## LOC101828182 – Serotransferrin, Mesocricetus auratus

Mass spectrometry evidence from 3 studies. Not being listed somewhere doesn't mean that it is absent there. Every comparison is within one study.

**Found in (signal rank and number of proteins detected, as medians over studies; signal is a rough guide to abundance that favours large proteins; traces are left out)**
- inferior colliculus [rank 260 of 5000 (1 study)]
- BHK-21 cells [rank 4400 of 7000 (1 study)]

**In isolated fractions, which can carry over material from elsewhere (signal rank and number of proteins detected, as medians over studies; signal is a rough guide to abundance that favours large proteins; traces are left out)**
- blood plasma, high density lipoprotein [rank 18 of 71 (1 study)]